Protein phosphatase 2C, putative (LDBPK_150170) in Leishmania donovani

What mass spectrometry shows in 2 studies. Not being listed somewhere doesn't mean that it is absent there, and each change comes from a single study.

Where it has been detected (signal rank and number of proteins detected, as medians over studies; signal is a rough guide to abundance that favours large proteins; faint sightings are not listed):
• cultured cells — #510 of 5800 (2 studies, 400 to 620)
• axenic amastigotes — #760 of 2500 (1 study)

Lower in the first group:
• 48 h putrescine starvation vs putrescine-supplemented 0 h — Leishmania donovani ornithine decarboxylase deletion (del-odc) promastigotes — 1.8× (n=3)